yjgM, Uncharacterized N-acetyltransferase YjgM, Escherichia coli [P39337]

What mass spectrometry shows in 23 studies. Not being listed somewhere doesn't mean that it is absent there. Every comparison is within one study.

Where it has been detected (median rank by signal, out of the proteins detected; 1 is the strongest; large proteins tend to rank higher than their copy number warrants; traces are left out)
- biofilm | rank 1300 of 2400 (1 study)
- cultured cells | rank 1300 of 2200 (18 studies, middle half 1200 to 1400)
- cultured cells (Escherichia coli with Escherichia virus T7) | rank 1600 of 2700 (1 study)

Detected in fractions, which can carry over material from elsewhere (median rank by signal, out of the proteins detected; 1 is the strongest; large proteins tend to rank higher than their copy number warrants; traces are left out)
- cultured cells, soluble fraction | rank 430 of 2100 (1 study)

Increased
- Escherichia coli K-12 cells growing in LB | 90 min outgrowth vs stationary phase (0 min) | 3.3x (n=2)

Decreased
- Escherichia coli K-12 MG1655 cells grown in MOPS glucose minimal medium | aerobic vs anaerobic growth, wild type | 1.8x (n=3)
- Escherichia coli K-12 MG1655 cells grown in Gutnick minimal medium and nitrogen-starved for 24 h | hfq deletion vs wild type | 1.7x (n=3)

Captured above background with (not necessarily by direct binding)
- pull-downs from Escherichia coli MG1655 lysate with immobilized DXPS-ABP 1 adducts | DXPS-ABP 1 adduct pull-down vs biotin control | 2x (n=3, technical repeats)